## Bacteroides thetaiotaomicron BT_0902 (DNA-binding protein)

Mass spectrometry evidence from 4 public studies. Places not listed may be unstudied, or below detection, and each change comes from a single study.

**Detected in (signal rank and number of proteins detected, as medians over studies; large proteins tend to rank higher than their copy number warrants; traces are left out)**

cultured cells (Bacteroides thetaiotaomicron with Agathobacter rectalis) | #380 of 2000 (1 study)
cultured cells | #440 of 1900 (4 studies, 310 to 490)

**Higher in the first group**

Bacteroides thetaiotaomicron VPI-5482 cultures in minimal medium | egg-white protein vs glucose as sole carbon source | 10-fold (n=3)
Bacteroides thetaiotaomicron VPI-5482 cultures in minimal medium | mucin vs glucose as sole carbon source | 9.9-fold (n=3)
Bacteroides thetaiotaomicron VPI-5482 cultures in minimal medium | soy protein vs glucose as sole carbon source | 7.2-fold (n=3)
Bacteroides thetaiotaomicron VPI-5482 cultures in minimal medium | yeast protein vs glucose as sole carbon source | 3.7-fold (n=3)
Bacteroides thetaiotaomicron VPI-5482 cultures in minimal medium | egg-white protein vs yeast protein as sole carbon source | 2.4-fold (n=4)

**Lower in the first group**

whole cells of Bacteroides thetaiotaomicron VPI-5482 | BT1221 (G6PDH) deletion vs wild type | 2.3-fold (n=6)
whole cells of Bacteroides thetaiotaomicron VPI-5482 | rokA (glucokinase) deletion vs wild type | 2.4-fold (n=5)
whole cells of Bacteroides thetaiotaomicron VPI-5482 | rokA deletion in ppGpp0 background vs ppGpp0 alone | 1.6-fold (n=6)